Title: Protein composition of Mycoplasmopsis bovis PG45 cells grown in liquid culture (1 to 248 of 497)

Mycoplasmopsis bovis is a cattle pathogen belonging to the Mollicutes, tiny bacteria that lack a cell wall and have a strongly reduced genome and metabolism. Cells of the reference strain PG45 were harvested from liquid culture in the late exponential phase and washed before whole-cell proteomic analysis. Like other mycoplasmas, the organism carries phase-variable surface lipoproteins (the Vsp family) that are anchored in its single membrane.

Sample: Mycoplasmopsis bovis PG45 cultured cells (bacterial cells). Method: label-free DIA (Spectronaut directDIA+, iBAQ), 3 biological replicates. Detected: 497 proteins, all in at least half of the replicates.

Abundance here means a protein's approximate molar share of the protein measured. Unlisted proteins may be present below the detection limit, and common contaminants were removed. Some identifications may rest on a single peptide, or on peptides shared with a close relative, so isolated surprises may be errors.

312950623 (pyruvate dehydrogenase (acetyl-transferring) E1 component, beta subunit): 58000 ppm; 312950140 (pyruvate dehydrogenase E1 component, alpha subunit): 42000 ppm; 312950120 (ribosomal protein L7/L12): 36000 ppm; 312950665 (alcohol dehydrogenase, zinc-dependent): 34000 ppm; 312950751 (translation elongation factor Tu): 33000 ppm; 312950726 (glyceraldehyde-3-phosphate dehydrogenase, type I): 27000 ppm; 312950725 (oxidoreductase, zinc-binding dehydrogenase family): 22000 ppm; 312950815 (variable surface lipoprotein, VspA): 19000 ppm; 312950430 (membrane lipoprotein P81): 18000 ppm; 312950449 (L-lactate dehydrogenase): 17000 ppm; 312950081 (pyruvate dehydrogenase complex, E3 component, dihydrolipoamide dehydrogenase): 16000 ppm; 312950678 (antioxidant, AhpC/TSA family): 15000 ppm; 312950746 (DNA-binding protein HU): 15000 ppm; 312950254 (phosphopentomutase): 15000 ppm; 312950728 (ribosomal protein S10): 14000 ppm; 312950100 (P48 lipoprotein): 12000 ppm; 312950830 (variable surface lipoprotein, VspL): 12000 ppm; 312950223 (ribosomal protein L19): 12000 ppm; 312950259 (ribosomal protein S18): 11000 ppm; 312950752 (conserved hypothetical protein): 11000 ppm; 312950220 (ribosomal protein L32): 11000 ppm; 312950362 (acetate kinase): 11000 ppm; 312950621 (ribosomal protein L28): 10000 ppm; 312950698 (D-xylulose 5-phosphate/D-fructose 6-phosphate phosphoketolase): 9100 ppm; 312950193 (ribosomal protein S12): 8900 ppm.
312950682 (ribosomal protein L24): 8600 ppm; 312950589 (putative acyl carrier protein phosphodiesterase): 8500 ppm; 312950111 (ribosomal protein L6): 7800 ppm; 312950635 (ribosomal protein S4): 7400 ppm; 312950711 (ribosomal protein L2): 7100 ppm; 312950177 (ribosomal protein S13): 6900 ppm; 312950785 (phosphocarrier, HPr family): 6800 ppm; 312950512 (putative calcium-binding protein): 6800 ppm; 312950084 (phosphate acetyltransferase): 6700 ppm; 312950256 (ribosomal protein S5): 6600 ppm; 312950290 (ribosomal protein L3): 6300 ppm; 312950419 (deoxyribose-phosphate aldolase): 6100 ppm; 312950388 (oligosaccharide ABC transporter, ATP-binding protein): 6000 ppm; 312950343 (HIT family protein): 6000 ppm; 312950152 (translation elongation factor Ts): 5900 ppm; 312950275 (chaperone protein DnaK): 5800 ppm; 312950296 (ribosomal protein S7): 5600 ppm; 312950292 (NADH dehydrogenase): 5600 ppm; 312950194 (30S ribosomal protein): 5400 ppm; 312950331 (ribosomal protein L29): 5400 ppm; 312950475 (D-lactate dehydrogenase): 5300 ppm; 312950118 (ribosomal protein L10): 5200 ppm; 312950164 (ribosomal protein L21): 5100 ppm; 312950226 (translation initiation factor IF-1): 5100 ppm; 312950717 (ribosomal protein L15): 5000 ppm.
312950743 (phosphopyruvate hydratase): 5000 ppm; 312950354 (translation elongation factor G): 5000 ppm; 312950204 (DJ-1/PfpI family protein): 5000 ppm; 312950273 (ribosomal protein S19): 4800 ppm; 312950396 (ribosomal protein L22): 4800 ppm; 312950117 (ribosomal protein L33): 4600 ppm; 312950736 (lipoyltransferase and lipoate-protein ligase): 4400 ppm; 312950571 (ribosomal protein L31): 4400 ppm; 312950283 (ribosomal protein S3): 4300 ppm; 312950523 (ribosomal protein S17): 4300 ppm; 312950719 (ribosomal protein L11): 4300 ppm; 312950207 (ribosomal protein L27): 4200 ppm; 312950248 (ribosomal protein S9): 4100 ppm; 312950288 (conserved hypothetical protein): 4100 ppm; 312950576 (ribosomal protein L17): 3800 ppm; 312950269 (Xaa-Pro dipeptidase): 3700 ppm; 312950129 (trigger factor): 3600 ppm; 312950330 (putative lipoprotein, nuclease family): 3600 ppm; 312950509 (ribosomal protein L18): 3600 ppm; 312950488 (ATP synthase F1, beta subunit): 3600 ppm; 312950332 (ribosomal protein L13): 3500 ppm; 312950638 (putative lipoprotein, LppB family): 3500 ppm; 312950673 (GTP-binding protein, GTP1/OBG family): 3400 ppm; 312950539 (ribosomal protein L1): 3400 ppm; 312950593 (ribosomal protein L14): 3200 ppm.
312950123 (ribosomal protein, L4/L1 family): 3200 ppm; 312950612 (purine nucleoside phosphorylase): 3100 ppm; 312950076 (cytidine deaminase): 3100 ppm; 312950342 (pyrimidine-nucleoside phosphorylase): 3000 ppm; 312950147 (ribosomal protein S16): 3000 ppm; 312950170 (putative membrane protein): 3000 ppm; 312950669 (DNA-directed RNA polymerase, alpha subunit): 2900 ppm; 312950617 (ribosomal protein S6): 2900 ppm; 312950628 (HAD hydrolase, IIB family): 2900 ppm; 312950528 (variable surface lipoprotein, VspG): 2900 ppm; 312950634 (peptide methionine sulfoxide reductase msrA/msrB): 2800 ppm; 312950556 (biotin-binding domain protein): 2700 ppm; 312950704 (putative membrane protein): 2600 ppm; 312950103 (putative ribulose-phosphate 3-epimerase): 2500 ppm; 312950386 (phosphoglycerate kinase): 2500 ppm; 312950614 (putative lipoprotein, LppB family): 2500 ppm; 312950543 (putative single-strand DNA-binding protein): 2500 ppm; 312950380 (ribose-phosphate pyrophosphokinase): 2400 ppm; 312950383 (histidine--tRNA ligase): 2300 ppm; 312950267 (ribosomal protein L5): 2300 ppm; 312950583 (DHH family protein): 2300 ppm; 312950507 (pyruvate kinase): 2300 ppm; 312950789 (ribosomal protein S11): 2300 ppm; 312950163 (transcription elongation factor GreA): 2300 ppm; 312950709 (carbohydrate uptake ABC transporter-2 (CUT2) family, ATP-binding protein): 2200 ppm.
312950601 (putative ATP synthase F1, alpha subunit): 2100 ppm; 312950313 (conserved hypothetical protein): 2000 ppm; 312950240 (lipoyltransferase and lipoate-protein ligase): 2000 ppm; 312950740 (ATP-dependent metalloprotease FtsH): 1900 ppm; 312950803 (ribosomal protein S20): 1900 ppm; 312950314 (glycine cleavage system H-like protein): 1800 ppm; 312950344 (translation initiation factor IF-2): 1800 ppm; 312950454 (ATP synthase F1, beta subunit): 1800 ppm; 312950403 (ribosomal protein L16): 1800 ppm; 312950786 (ATP synthase F1, alpha subunit): 1800 ppm; 312950096 (putative acyl carrier protein): 1700 ppm; 312950686 (putative membrane protein): 1700 ppm; 312950668 (DNA-directed RNA polymerase, beta subunit): 1700 ppm; 312950525 (putative lipoprotein, HAD-superfamily hydrolase, subfamily IIIB): 1600 ppm; 312950368 (putative transcription antitermination protein NusG): 1600 ppm; 312950688 (glycine--tRNA ligase): 1600 ppm; 312950080 (phosphotriesterase family protein): 1600 ppm; 312950424 (DegV family protein): 1600 ppm; 312950825 (potassium transporter, Trk family): 1600 ppm; 312950203 (ribosomal protein S8): 1500 ppm; 312950754 (putative phosphatase): 1500 ppm; 312950832 (variable surface lipoprotein, VspE): 1500 ppm; 312950339 (methylenetetrahydrofolate dehydrogenase/cyclohydrolase): 1500 ppm; 312950395 (oxidoreductase, FAD/FMN-binding protein): 1500 ppm; 312950156 (glycerol kinase): 1500 ppm.
312950558 (Ser/Thr protein phosphatase family/ 5'-nucleotidase, C-terminal domain protein): 1500 ppm; 312950185 (conserved hypothetical protein): 1500 ppm; 312950132 (triose-phosphate isomerase): 1500 ppm; 312950816 (segregation and condensation protein B): 1400 ppm; 312950654 (putative lipoprotein): 1400 ppm; 312950265 (putative lipoprotein): 1400 ppm; 312950409 (adenine phosphoribosyltransferase): 1400 ppm; 312950412 (glycine hydroxymethyltransferase): 1400 ppm; 312950294 (serine--tRNA ligase): 1300 ppm; 312950722 (CTP synthase): 1300 ppm; 312950122 (single-strand DNA-binding protein): 1300 ppm; 312950446 (large-conductance mechanosensitive ion channel): 1300 ppm; 312950505 (putative membrane protein): 1300 ppm; 312950225 (putative membrane protein): 1300 ppm; 312950499 (conserved hypothetical protein): 1200 ppm; 312950537 (NAD+ synthetase): 1200 ppm; 312950557 (nitroreductase family protein): 1200 ppm; 312950547 (putative membrane protein): 1200 ppm; 312950148 (putative transcription termination factor nusA): 1200 ppm; 312950416 (putative lipoprotein): 1100 ppm; 312950821 (RNA polymerase sigma factor): 1100 ppm; 312950712 (HPr(Ser) kinase/phosphatase): 1100 ppm; 312950564 (ribosome-associated GTPase EngA): 1100 ppm; 312950675 (putative membrane protein): 1100 ppm; 312950595 (signal recognition particle protein): 1100 ppm.
312950274 (putative membrane protein): 1100 ppm; 312950431 (conserved hypothetical protein): 1100 ppm; 312950615 (putative 1-acyl-sn-glycerol-3-phosphate acyltransferase): 1000 ppm; 312950837 (HAD hydrolase, IIB family): 970 ppm; 312950461 (guanylate kinase): 960 ppm; 312950452 (UMP kinase): 940 ppm; 312950739 (putative ribose 5-phosphate isomerase B): 940 ppm; 312950364 (adenylate kinase): 940 ppm; 312950511 (DNA-directed RNA polymerase, beta' subunit): 930 ppm; 312950243 (peptide chain release factor 1): 910 ppm; 312950679 (oligopeptide ABC transporter, ATP-binding protein): 910 ppm; 312950316 (proline--tRNA ligase): 890 ppm; 312950263 (DNA-binding regulatory protein, YebC/PmpR family): 880 ppm; 312950184 (polyamine ABC transporter, ATP-binding protein): 880 ppm; 312950450 (metallo-beta-lactamase family protein): 880 ppm; 312950603 (glycerol-3-phosphate dehydrogenase): 880 ppm; 312950356 (DNA gyrase, A subunit): 870 ppm; 312950190 (carbohydrate uptake ABC transporter-2 (CUT2) family, permease protein): 870 ppm; 312950798 (putative lipoprotein (PARCEL family)): 870 ppm; 312950584 (fructose-1,6-bisphosphate aldolase, class II): 860 ppm; 312950218 (DHH family protein): 860 ppm; 312950812 (aspartate--ammonia ligase): 840 ppm; 312950093 (putative membrane protein): 830 ppm; 312950372 (uracil phosphoribosyltransferase): 830 ppm; 312950189 (HAD hydrolase, IIB family): 830 ppm.
312950455 (isoleucine--tRNA ligase): 820 ppm; 312950552 (putative membrane protein): 820 ppm; 312950796 (conserved hypothetical protein): 810 ppm; 312950723 (DNA topoisomerase I): 800 ppm; 312950604 (putative membrane protein): 790 ppm; 312950759 (endopeptidase La): 770 ppm; 312950235 (ribosomal protein S15): 760 ppm; 312950822 (methionine adenosyltransferase): 750 ppm; 312950588 (cobalt ABC transporter, ATP-binding protein): 740 ppm; 312950297 (aspartate--tRNA ligase): 730 ppm; 312950191 (putative hydrolase): 720 ppm; 312950506 (multidrug ABC transporter, ATP-binding protein): 720 ppm; 312950602 (DNA (cytosine-5-)-methyltransferase): 720 ppm; 312950596 (conserved hypothetical protein): 710 ppm; 312950650 (fatty acid/phospholipid synthesis protein PlsX): 710 ppm; 312950414 (cell division protein FtsZ): 700 ppm; 312950370 (asparagine--tRNA ligase): 700 ppm; 312950233 (DNA gyrase, B subunit): 700 ppm; 312950639 (DNA polymerase III, beta subunit): 700 ppm; 312950498 (purine nucleoside phosphorylase): 690 ppm; 312950689 (putative membrane protein): 670 ppm; 312950802 (translation initiation factor IF-3): 670 ppm; 312950813 (oligosaccharide ABC transporter, permease protein): 670 ppm; 312950613 (GTP-binding protein YchF): 660 ppm; 312950806 (conserved hypothetical protein): 660 ppm.
312950135 (peptide deformylase): 660 ppm; 312950128 (chromosome segregation protein SMC): 660 ppm; 312950382 (conserved hypothetical protein): 650 ppm; 312950755 (ISMbov3, transposase): 640 ppm; 312950318 (PTS system, protein-N(PI)-phosphohistidine-sugar phosphotransferase): 640 ppm; 312950648 (ribosome-binding factor A): 630 ppm; 312950706 (ABC transporter, ATP-binding protein): 630 ppm; 312950818 (pantetheine-phosphate adenylyltransferase): 620 ppm; 312950592 (conserved hypothetical protein): 620 ppm; 312950672 (lysine--tRNA ligase): 610 ppm; 312950788 (putative lipoprotein): 610 ppm; 312950594 (conserved hypothetical protein): 600 ppm; 312950205 (oligopeptide ABC transporter, ATP-binding protein): 600 ppm; 312950345 (DegV family protein): 590 ppm; 312950676 (ribosomal protein L9): 590 ppm; 312950761 (ribosomal protein L20): 590 ppm; 312950809 (DNA polymerase III, gamma and tau subunit): 590 ppm; 312950496 (phosphoenolpyruvate-protein phosphotransferase): 570 ppm; 312950161 (putative membrane protein): 560 ppm; 312950774 (hypoxanthine phosphoribosyltransferase): 560 ppm; 312950483 (deoxyribonuclease IV (phage-T(4)-induced)): 550 ppm; 312950426 (deoxynucleoside kinase family protein): 550 ppm; 312950312 (alanine--tRNA ligase): 540 ppm; 312950772 (cobalt ABC transporter, ATP-binding protein): 540 ppm; 312950540 (putative lipoprotein): 530 ppm.
312950420 (putative lipoprotein): 520 ppm; 312950729 (lipoyltransferase and lipoate-protein ligase): 510 ppm; 312950697 (hypothetical protein (ICEB-2 encoded)): 500 ppm; 312950451 (thymidine kinase): 490 ppm; 312950097 (putative lipoprotein (ABC transporter, substrate-binding)): 490 ppm; 312950173 (phenylalanine--tRNA ligase, beta subunit): 490 ppm; 312950199 (preprotein translocase, SecA subunit): 480 ppm; 312950663 (dTMP kinase): 480 ppm; 312950753 (conserved hypothetical protein): 470 ppm; 312950542 (signal recognition particle-docking protein FtsY): 470 ppm; 312950616 (variable surface lipoprotein, VspK): 470 ppm; 312950577 (putative membrane protein): 470 ppm; 312950624 (chaperone protein DnaJ): 460 ppm; 312950439 (cytidylate kinase): 460 ppm; 312950485 (putative membrane protein): 460 ppm; 312950781 (conserved hypothetical protein): 450 ppm; 312950735 (ATP synthase F1, epsilon subunit): 450 ppm; 312950794 (conserved hypothetical protein): 440 ppm; 312950836 (UTP--glucose-1-phosphate uridylyltransferase): 440 ppm; 312950381 (excinuclease ABC, A subunit): 440 ppm; 312950783 (putative membrane protein): 430 ppm; 312950101 (arginine--tRNA ligase): 430 ppm; 312950195 (conserved hypothetical protein TIGR00043): 430 ppm.

Subunits of the pyruvate dehydrogenase complex lead the list, with glyceraldehyde-3-phosphate dehydrogenase, lactate dehydrogenase, acetate kinase and phosphate acetyltransferase also prominent, which reflects energy generation by fermentation of pyruvate in an organism with minimal metabolism. Many ribosomal proteins, elongation factors Tu and Ts and the histone-like protein HU point to active growth. Surface lipoproteins such as VspA, VspL, P81 and P48 are also among the most abundant proteins.